**PE 18:1_24:2**

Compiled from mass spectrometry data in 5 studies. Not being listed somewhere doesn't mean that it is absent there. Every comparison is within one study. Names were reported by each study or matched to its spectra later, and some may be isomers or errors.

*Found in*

* MIA PaCa-2 cells (Homo sapiens); 2 studies
* skeletal muscle (Danio rerio); 1 study
* PANC-1 cells (Homo sapiens); 1 study
* RCC4 cells (Homo sapiens); 1 study
* ear skin (Mus musculus); 1 study